## Sugar transporter ERD6-like 6 (At1g75220) in Arabidopsis thaliana

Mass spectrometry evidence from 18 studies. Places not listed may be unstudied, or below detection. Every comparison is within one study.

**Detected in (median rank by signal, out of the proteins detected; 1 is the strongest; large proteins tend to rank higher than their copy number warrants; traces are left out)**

- leaf trichomes — rank 540 of 940 (1 study)
- root — rank 1900 of 6600 (5 studies, 550 to 2400)
- leaf epidermis — rank 1700 of 3700 (1 study)
- leaf epidermis (Arabidopsis thaliana with Fusarium graminearum) — rank 1800 of 3600 (1 study)
- leaf — rank 1900 of 3700 (1 study)
- seedling — rank 2300 of 5000 (5 studies, 1800 to 3900)
- seed — rank 3000 of 7800 (1 study)
- shoot — rank 2700 of 6000 (3 studies, 440 to 3200)
- whole plant — rank 3200 of 5600 (2 studies, 2100 to 4200)

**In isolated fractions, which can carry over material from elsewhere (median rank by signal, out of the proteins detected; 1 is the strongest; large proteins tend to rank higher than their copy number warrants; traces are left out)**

- root, plasma membrane — rank 880 of 4800 (1 study)
- leaf, membranes — rank 670 of 2600 (1 study)

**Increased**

- nitrogen starvation vs control with nitrogen, in atg7 knockout, in Arabidopsis thaliana plants: 1.5× (n=4)

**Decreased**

- 96 h white light vs 0 h (etiolated), in whole seedlings of Arabidopsis thaliana Col-0 grown 3 days in the dark: 1.6× (n=3)